Title: Canis lupus HNRNPUL1 Heterogeneous nuclear ribonucleoprotein U like 1

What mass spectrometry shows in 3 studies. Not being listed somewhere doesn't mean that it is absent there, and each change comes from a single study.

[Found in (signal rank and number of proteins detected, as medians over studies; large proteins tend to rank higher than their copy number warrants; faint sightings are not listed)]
- mammary tumor | #630 of 2000 (1 study)
- endothelial colony-forming cells | #1300 of 7200 (1 study)

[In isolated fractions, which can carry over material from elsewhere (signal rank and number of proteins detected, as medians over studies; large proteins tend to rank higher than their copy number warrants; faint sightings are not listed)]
- dog uterine stromal cells, extracellular vesicles | #510 of 2200 (1 study)